Ropn1l – Ropporin-1-like protein in Rattus norvegicus

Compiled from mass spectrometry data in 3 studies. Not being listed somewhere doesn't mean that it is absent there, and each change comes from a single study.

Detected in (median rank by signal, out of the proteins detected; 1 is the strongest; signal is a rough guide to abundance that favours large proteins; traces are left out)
• spermatids: rank 280 of 4200 (1 study)
• testis: rank 350 of 4400 (2 studies, 300 to 390)
• spermatocytes: rank 360 of 4300 (1 study)
• Sertoli cells: rank 1300 of 4400 (1 study)

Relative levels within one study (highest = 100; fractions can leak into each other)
• testis 100, kidney 2

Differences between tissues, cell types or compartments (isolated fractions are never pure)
• Rattus norvegicus | testis vs kidney | 58x higher (n=4)